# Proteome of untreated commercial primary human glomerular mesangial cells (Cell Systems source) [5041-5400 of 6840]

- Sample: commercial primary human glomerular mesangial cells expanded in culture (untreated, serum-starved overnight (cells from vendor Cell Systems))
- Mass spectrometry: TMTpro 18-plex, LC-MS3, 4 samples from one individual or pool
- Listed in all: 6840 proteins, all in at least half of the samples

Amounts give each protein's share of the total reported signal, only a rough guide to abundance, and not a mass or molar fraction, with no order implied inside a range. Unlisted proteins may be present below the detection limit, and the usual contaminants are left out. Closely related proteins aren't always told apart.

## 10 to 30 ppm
gene,protein
ABCB8,Mitochondrial potassium channel ATP-binding subunit
ACAD11,Acyl-CoA dehydrogenase family member 11
ACOX2,Peroxisomal acyl-coenzyme A oxidase 2
ACP1,Low molecular weight phosphotyrosine protein phosphatase
ACVR1,Activin receptor type-1
ADAT1,tRNA-specific adenosine deaminase 1
ADCY3,Adenylate cyclase type 3
AFG1L,AFG1-like ATPase
AGAP3,"Arf-GAP with GTPase, ANK repeat and PH domain-containing protein 3"
AGPAT5,1-acyl-sn-glycerol-3-phosphate acyltransferase epsilon
AGTRAP,Type-1 angiotensin II receptor-associated protein
AHDC1,Transcription factor Gibbin
AHRR,Aryl hydrocarbon receptor repressor
AKAP1,"A-kinase anchor protein 1, mitochondrial"
ALDH3B1,Aldehyde dehydrogenase family 3 member B1
ALDH5A1,"Succinate-semialdehyde dehydrogenase, mitochondrial"
ANK2,Ankyrin-2
ANKIB1,Ankyrin repeat and IBR domain-containing protein 1
ANKRD26,Ankyrin repeat domain-containing protein 26
ANKRD27,Ankyrin repeat domain-containing protein 27
ANKRD54,Ankyrin repeat domain-containing protein 54
ANKS3,Ankyrin repeat and SAM domain-containing protein 3
AP3M2,AP-3 complex subunit mu-2
APOBEC3B,DNA dC->dU-editing enzyme APOBEC-3B
ARPC5L,Actin-related protein 2/3 complex subunit 5-like protein
ARRDC1,Arrestin domain-containing protein 1
ATP7A,Copper-transporting ATPase 1
AXL,Tyrosine-protein kinase receptor UFO
BACC1,BPTF-associated chromatin complex component 1
BAIAP2L1,BAR/IMD domain-containing adapter protein 2-like 1
BAZ1A,Bromodomain adjacent to zinc finger domain protein 1A
BCL7C,B-cell CLL/lymphoma 7 protein family member C
BMPR2,Bone morphogenetic protein receptor type-2
BUD13,BUD13 homolog
C19orf47,Uncharacterized protein C19orf47
C1R,Complement C1r subcomponent
C8orf82,UPF0598 protein C8orf82
CAMKK1,Calcium/calmodulin-dependent protein kinase kinase 1
CBX1,Chromobox protein homolog 1
CCDC12,Coiled-coil domain-containing protein 12
CCNDBP1,Cyclin-D1-binding protein 1
CDC42EP2,Cdc42 effector protein 2
CDC42EP4,Cdc42 effector protein 4
CDKN1A,Cyclin-dependent kinase inhibitor 1
CDYL2,Chromodomain Y-like protein 2
CENPH,Centromere protein H
CERS5,Ceramide synthase 5
CHD9,Chromodomain-helicase-DNA-binding protein 9
CHMP6,Charged multivesicular body protein 6
CHP1,Calcineurin B homologous protein 1
CLP1,Polyribonucleotide 5'-hydroxyl-kinase Clp1
CLUAP1,Clusterin-associated protein 1
CMIP,C-Maf-inducing protein
COLGALT2,Procollagen galactosyltransferase 2
COMMD8,COMM domain-containing protein 8
COPS8,COP9 signalosome complex subunit 8
COX15,Heme A synthase COX15
COX7A2L,"Cytochrome c oxidase subunit 7A2-like, mitochondrial"
CPA4,Carboxypeptidase A4
CPNE7,Copine-7
CPS1,"Carbamoyl-phosphate synthase [ammonia], mitochondrial"
CRYBG1,Beta/gamma crystallin domain-containing protein 1
CTSL,Procathepsin L
DAP,Death-associated protein 1
DAPK2,Death-associated protein kinase 2
DCAF5,DDB1- and CUL4-associated factor 5
DERL1,Derlin-1
DGKQ,Diacylglycerol kinase theta
DHRS11,Dehydrogenase/reductase SDR family member 11
DLGAP5,Disks large-associated protein 5
DMAC2L,"ATP synthase subunit s, mitochondrial"
DNAL1,Dynein axonemal light chain 1
DOK1,Docking protein 1
DPF2,Zinc finger protein ubi-d4
DUS2,tRNA-dihydrouridine(20) synthase [NAD(P)+]-like
DUSP23,Dual specificity protein phosphatase 23
DYNC2LI1,Cytoplasmic dynein 2 light intermediate chain 1
DYNLL1,"Dynein light chain 1, cytoplasmic"
ECT2,Protein ECT2
EDEM2,ER degradation-enhancing alpha-mannosidase-like protein 2
EIF2AK3,Eukaryotic translation initiation factor 2-alpha kinase 3
ELOVL1,Very long chain fatty acid elongase 1
EPM2A,Laforin
ERAL1,"GTPase Era, mitochondrial"
EXOSC6,Exosome complex component MTR3
EXT2,Exostosin-2
EZH2,Histone-lysine N-methyltransferase EZH2
F2R,Proteinase-activated receptor 1
FAM177A1,Protein FAM177A1
FAM83G,Protein FAM83G
FARP2,"FERM, ARHGEF and pleckstrin domain-containing protein 2"
FBXO28,F-box only protein 28
FEM1B,Protein fem-1 homolog B
FGFR1,Fibroblast growth factor receptor 1
FIS1,Mitochondrial fission 1 protein
FZD6,Frizzled-6
GALNT10,Polypeptide N-acetylgalactosaminyltransferase 10
GEMIN2,Gem-associated protein 2
GID8,Glucose-induced degradation protein 8 homolog
GMEB1,Glucocorticoid modulatory element-binding protein 1
GMEB2,Glucocorticoid modulatory element-binding protein 2
GMPR,GMP reductase 1
GNPTG,N-acetylglucosamine-1-phosphotransferase subunit gamma
GPALPP1,GPALPP motifs-containing protein 1
GPATCH11,G patch domain-containing protein 11
GPR176,G-protein coupled receptor 176
GSTM1,Glutathione S-transferase Mu 1
GTF2E1,General transcription factor IIE subunit 1
GTF2H3,General transcription factor IIH subunit 3
H2BC26,Histone H2B type 3-B
HABP2,Factor VII-activating protease
HAT1,Histone acetyltransferase type B catalytic subunit
HDHD2,Haloacid dehalogenase-like hydrolase domain-containing protein 2
HEXIM1,Protein HEXIM1
HINT3,Adenosine 5'-monophosphoramidase HINT3
HIRA,Protein HIRA
HLA-B,"HLA class I histocompatibility antigen, B alpha chain"
HMGCR,3-hydroxy-3-methylglutaryl-coenzyme A reductase
HMOX1,Heme oxygenase 1
HOOK2,Protein Hook homolog 2
HPS6,BLOC-2 complex member HPS6
HRAS,GTPase HRas
HYI,Putative hydroxypyruvate isomerase
IAH1,Isoamyl acetate-hydrolyzing esterase 1 homolog
IBA57,"Iron-sulfur cluster assembly factor IBA57, mitochondrial"
IL1RAP,Interleukin-1 receptor accessory protein
IMP3,U3 small nucleolar ribonucleoprotein protein IMP3
INPP5B,"Type II inositol 1,4,5-trisphosphate 5-phosphatase"
ITGA7,Integrin alpha-7
ITGBL1,Integrin beta-like protein 1
ITPRIPL2,"Inositol 1,4,5-trisphosphate receptor-interacting protein-like 2"
JAG1,Protein jagged-1
KANSL1,KAT8 regulatory NSL complex subunit 1
KBTBD4,Kelch repeat and BTB domain-containing protein 4
KCTD10,BTB/POZ domain-containing adapter for CUL3-mediated RhoA degradation protein 3
KCTD5,BTB/POZ domain-containing protein KCTD5
KDM2A,Lysine-specific demethylase 2A
KGD4,Alpha-ketoglutarate dehydrogenase component 4
KIF13B,Kinesin-like protein KIF13B
KIF20A,Kinesin-like protein KIF20A
KLHL5,Kelch-like protein 5
KPNA4,Importin subunit alpha-3
LGALS3BP,Galectin-3-binding protein
LIX1L,LIX1-like protein
LRRC8D,Volume-regulated anion channel subunit LRRC8D
LSM7,U6 snRNA-associated Sm-like protein LSm7
LYSMD1,LysM and putative peptidoglycan-binding domain-containing protein 1
LZTR1,Leucine-zipper-like transcriptional regulator 1
MAGED4,Melanoma-associated antigen D4
MAN2A2,Alpha-mannosidase 2x
MAP2K2,Dual specificity mitogen-activated protein kinase kinase 2
MARCHF6,E3 ubiquitin-protein ligase MARCHF6
MARK1,Serine/threonine-protein kinase MARK1
MAU2,MAU2 chromatid cohesion factor homolog
MAX,Protein max
MBD1,Methyl-CpG-binding domain protein 1
MBLAC2,Acyl-coenzyme A thioesterase MBLAC2
MCAT,"Malonyl-CoA-acyl carrier protein transacylase, mitochondrial"
MCOLN1,Mucolipin-1
MED8,Mediator of RNA polymerase II transcription subunit 8
Mgu,Uroporphyrinogen-III synthase
MICOS13,MICOS complex subunit MIC13
MIER1,Mesoderm induction early response protein 1
MIX23,Protein MIX23
MOCOS,Molybdenum cofactor sulfurase
MOCS2,Molybdopterin synthase catalytic subunit
MPC2,Mitochondrial pyruvate carrier 2
MRPS10,Small ribosomal subunit protein uS10m
MRPS26,Small ribosomal subunit protein mS26
MRPS28,Small ribosomal subunit protein bS1m
MRPS34,Small ribosomal subunit protein mS34
MSRB3,Methionine-R-sulfoxide reductase B3
MTMR1,Phosphatidylinositol-3-phosphate phosphatase MTMR1
MTMR12,Myotubularin-related protein 12
MTMR3,"Phosphatidylinositol-3,5-bisphosphate 3-phosphatase MTMR3"
MTPN,Myotrophin
MTX3,Metaxin-3
MYL12B,Myosin regulatory light chain 12B
NAA30,N-alpha-acetyltransferase 30
NACAD,NAC-alpha domain-containing protein 1
NECAP1,Adaptin ear-binding coat-associated protein 1
NELFCD,Negative elongation factor C/D
NIPSNAP2,Protein NipSnap homolog 2
NME4,"Nucleoside diphosphate kinase, mitochondrial"
NRBP2,Nuclear receptor-binding protein 2
NSMCE1,Non-structural maintenance of chromosomes element 1 homolog
NSMCE4A,Non-structural maintenance of chromosomes element 4 homolog A
NUBPL,Iron-sulfur cluster transfer protein NUBPL
OPHN1,Oligophrenin-1
OXNAD1,Oxidoreductase NAD-binding domain-containing protein 1
OXSM,"3-oxoacyl-[acyl-carrier-protein] synthase, mitochondrial"
PAAF1,Proteasomal ATPase-associated factor 1
PAXX,Protein PAXX
PCIF1,mRNA (2'-O-methyladenosine-N(6)-)-methyltransferase
PDF,"Peptide deformylase, mitochondrial"
PDZRN3,E3 ubiquitin-protein ligase PDZRN3
PHF10,PHD finger protein 10
PHF21A,PHD finger protein 21A
PHF3,PHD finger protein 3
PI4K2B,Phosphatidylinositol 4-kinase type 2-beta
PIAS1,E3 SUMO-protein ligase PIAS1
PIK3CD,"Phosphatidylinositol 4,5-bisphosphate 3-kinase catalytic subunit delta isoform"
PIP4K2B,Phosphatidylinositol 5-phosphate 4-kinase type-2 beta
PKP4,Plakophilin-4
PLEKHJ1,Pleckstrin homology domain-containing family J member 1
PLIN2,Perilipin-2
PLS1,Plastin-1
PLXNA3,Plexin-A3
PNPLA8,Calcium-independent phospholipase A2-gamma
PNPO,Pyridoxine-5'-phosphate oxidase
POLA2,DNA polymerase alpha subunit B
POLR1C,DNA-directed RNA polymerases I and III subunit RPAC1
POLR2D,DNA-directed RNA polymerase II subunit RPB4
POLR3F,DNA-directed RNA polymerase III subunit RPC6
PON2,Serum paraoxonase/arylesterase 2
POP4,Ribonuclease P protein subunit p29
PPAT,Amidophosphoribosyltransferase
PPT2,Lysosomal thioesterase PPT2
PRORP,Mitochondrial ribonuclease P catalytic subunit
PRP4K,Serine/threonine-protein kinase PRP4 homolog
PRPF40B,Pre-mRNA-processing factor 40 homolog B
PRPH,Peripherin
PSD3,PH and SEC7 domain-containing protein 3
PTBP3,Polypyrimidine tract-binding protein 3
PTEN,"Phosphatidylinositol 3,4,5-trisphosphate 3-phosphatase and dual-specificity protein phosphatase PTEN"
PTGS2,Prostaglandin G/H synthase 2
PTP4A2,Protein tyrosine phosphatase type IVA 2
PTPRJ,Receptor-type tyrosine-protein phosphatase eta
PTX3,Pentraxin-related protein PTX3
PVR,Poliovirus receptor
PXK,PX domain-containing protein kinase-like protein
QPCTL,Glutaminyl-peptide cyclotransferase-like protein
QRSL1,"Glutamyl-tRNA(Gln) amidotransferase subunit A, mitochondrial"
RABIF,Guanine nucleotide exchange factor MSS4
RALGAPB,Ral GTPase-activating protein subunit beta
RAP2C,Ras-related protein Rap-2c
RBIS,Ribosomal biogenesis factor
RBM15,RNA-binding protein 15
RC3H1,Roquin-1
RFC1,Replication factor C subunit 1
RGP1,RAB6A-GEF complex partner protein 2
RGS20,Regulator of G-protein signaling 20
RIDA,2-iminobutanoate/2-iminopropanoate deaminase
RING1,E3 ubiquitin-protein ligase RING1
RNF10,E3 ubiquitin-protein ligase RNF10
RNF141,RING finger protein 141
RPL36A,Large ribosomal subunit protein eL42
RPRD1B,Regulation of nuclear pre-mRNA domain-containing protein 1B
RPUSD4,"Pseudouridylate synthase RPUSD4, mitochondrial"
RTN4IP1,"NAD(P)H oxidoreductase RTN4IP1, mitochondrial"
RWDD2B,RWD domain-containing protein 2B
RWDD4,RWD domain-containing protein 4
SAMD4A,Protein Smaug homolog 1
SAMD4B,Protein Smaug homolog 2
SAR1B,Small COPII coat GTPase SAR1B
SCAF4,SR-related and CTD-associated factor 4
SCAMP4,Secretory carrier-associated membrane protein 4
SCFD2,Sec1 family domain-containing protein 2
SDCCAG8,Serologically defined colon cancer antigen 8
SDE2,Splicing regulator SDE2
SELENOH,Selenoprotein H
SEMA5A,Semaphorin-5A
SETDB1,Histone-lysine N-methyltransferase SETDB1
SH3BP5L,SH3 domain-binding protein 5-like
SH3RF1,E3 ubiquitin-protein ligase SH3RF1
SHCBP1,SHC SH2 domain-binding protein 1
SIKE1,Suppressor of IKBKE 1
SIN3B,Paired amphipathic helix protein Sin3b
SLC25A25,Mitochondrial adenyl nucleotide antiporter SLC25A25
SLC25A51,Mitochondrial nicotinamide adenine dinucleotide transporter SLC25A51
SLC30A7,Zinc transporter 7
SLC38A7,Sodium-coupled neutral amino acid transporter 7
SLC5A3,Sodium/myo-inositol cotransporter
SLC7A6,Y+L amino acid transporter 2
SMAD2,Mothers against decapentaplegic homolog 2
SMAP2,Stromal membrane-associated protein 2
SMARCB1,SWI/SNF-related matrix-associated actin-dependent regulator of chromatin subfamily B member 1
SMG5,Nonsense-mediated mRNA decay factor SMG5
SMPD2,Sphingomyelin phosphodiesterase 2
SMYD2,N-lysine methyltransferase SMYD2
SNF8,Vacuolar-sorting protein SNF8
SNRK,SNF-related serine/threonine-protein kinase
SNRPD1,Small nuclear ribonucleoprotein Sm D1
SNTA1,Alpha-1-syntrophin
SNX7,Sorting nexin-7
SPAG7,Sperm-associated antigen 7
SPDL1,Protein Spindly
SPIRE1,Protein spire homolog 1
SPOUT1,28S rRNA (uridine-N(3))-methyltransferase
SRPK1,SRSF protein kinase 1
SRPK2,SRSF protein kinase 2
SRSF6,Serine/arginine-rich splicing factor 6
ST3GAL2,"CMP-N-acetylneuraminate-beta-galactosamide-alpha-2,3-sialyltransferase 2"
STARD3NL,STARD3 N-terminal-like protein
STARD7,"StAR-related lipid transfer protein 7, mitochondrial"
STX17,Syntaxin-17
STX1B,Syntaxin-1B
STX8,Syntaxin-8
STYX,Serine/threonine/tyrosine-interacting protein
SUMF1,Formylglycine-generating enzyme
SZT2,KICSTOR complex protein SZT2
TADA3,Transcriptional adapter 3
TAF1,Transcription initiation factor TFIID subunit 1
TAF6,Transcription initiation factor TFIID subunit 6
TAMM41,"Phosphatidate cytidylyltransferase, mitochondrial"
TEFM,"Transcription elongation factor, mitochondrial"
TENM3,Teneurin-3
TGFB1,Transforming growth factor beta-1 proprotein
TIA1,Cytotoxic granule associated RNA binding protein TIA1
TLE3,Transducin-like enhancer protein 3
TMCO1,Calcium load-activated calcium channel
TMEM115,Transmembrane protein 115
TMEM223,Transmembrane protein 223
TMEM230,Transmembrane protein 230
TMEM63B,Mechanosensitive cation channel TMEM63B
TNFAIP3,Tumor necrosis factor alpha-induced protein 3
TNKS,Poly [ADP-ribose] polymerase tankyrase-1
TOLLIP,Toll-interacting protein
TPST1,Protein-tyrosine sulfotransferase 1
TRAF1,TNF receptor-associated factor 1
TRIM44,Tripartite motif-containing protein 44
TRIM5,Tripartite motif-containing protein 5
TRIM59,Tripartite motif-containing protein 59
TRIM68,E3 ubiquitin-protein ligase TRIM68
TRMT10A,tRNA methyltransferase 10 homolog A
TRMT61B,"tRNA (adenine(58)-N(1))-methyltransferase, mitochondrial"
TRPM7,Transient receptor potential cation channel subfamily M member 7
TSC22D2,TSC22 domain family protein 2
TTC38,Tetratricopeptide repeat protein 38
TTC7A,Tetratricopeptide repeat protein 7A
TTI2,TELO2-interacting protein 2
TXNDC11,Thioredoxin domain-containing protein 11
UBE2Q1,Ubiquitin-conjugating enzyme E2 Q1
UBE2S,Ubiquitin-conjugating enzyme E2 S
UBE3B,Ubiquitin-protein ligase E3B
UGCG,Ceramide glucosyltransferase
UHRF1,E3 ubiquitin-protein ligase UHRF1
UIMC1,BRCA1-A complex subunit RAP80
USP33,Ubiquitin carboxyl-terminal hydrolase 33
UTP18,U3 small nucleolar RNA-associated protein 18 homolog
VAMP5,Vesicle-associated membrane protein 5
VPS37B,Vacuolar protein sorting-associated protein 37B
VWA5A,von Willebrand factor A domain-containing protein 5A
WAC,WW domain-containing adapter protein with coiled-coil
WDR47,WD repeat-containing protein 47
WDR59,GATOR2 complex protein WDR59
WDR73,Integrator complex assembly factor WDR73
XPO6,Exportin-6
YIPF3,Protein YIPF3
YPEL5,Protein yippee-like 5
ZCCHC8,Zinc finger CCHC domain-containing protein 8
ZFYVE26,Zinc finger FYVE domain-containing protein 26
ZHX1,Zinc fingers and homeoboxes protein 1
ZNF281,Zinc finger protein 281
ZNF318,Zinc finger protein 318
ZNF428,Zinc finger protein 428
ZNF629,Zinc finger protein 629
ZNF655,Zinc finger protein 655
ZNF687,Zinc finger protein 687
ZNF787,Zinc finger protein 787